# PEF1 – Peflin, Equus caballus

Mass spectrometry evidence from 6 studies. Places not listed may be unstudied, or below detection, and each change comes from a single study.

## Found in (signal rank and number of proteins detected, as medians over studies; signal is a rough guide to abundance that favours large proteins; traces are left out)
- articular cartilage | no. 1000 of 3000 (1 study)
- deep digital flexor tendon | no. 1400 of 3900 (1 study)
- superficial digital flexor tendon | no. 1500 of 4600 (1 study)
- common digital extensor tendon | no. 1600 of 3800 (1 study)
- endometrium | no. 1400 of 2000 (1 study)
- myofibroblasts | no. 1800 of 3200 (1 study)
- left atrium | no. 2500 of 3800 (2 studies, 2000 to 3000)
- right atrium | no. 2700 of 3900 (2 studies, 2100 to 3300)